VIT_07s0005g00700, soluble epoxide hydrolase in Vitis vinifera [F6HZ61]

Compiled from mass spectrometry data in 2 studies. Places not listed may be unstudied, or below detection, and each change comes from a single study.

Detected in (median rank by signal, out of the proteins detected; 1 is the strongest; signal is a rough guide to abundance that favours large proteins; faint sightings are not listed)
young leaf (Vitis vinifera with Grapevine red blotch virus) [no. 800 of 2400 (1 study)]
young leaf [no. 830 of 2400 (1 study)]
leaf petiole (Vitis vinifera with Grapevine red blotch virus) [no. 1500 of 4000 (1 study)]
leaf [no. 1400 of 2900 (1 study)]
leaf (Vitis vinifera with Grapevine red blotch virus) [no. 1500 of 3000 (1 study)]
leaf petiole [no. 1800 of 3900 (1 study)]

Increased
berry mesocarp of Niagara Rosada grapevine | post-veraison vs veraison | 2.2-fold (n=3)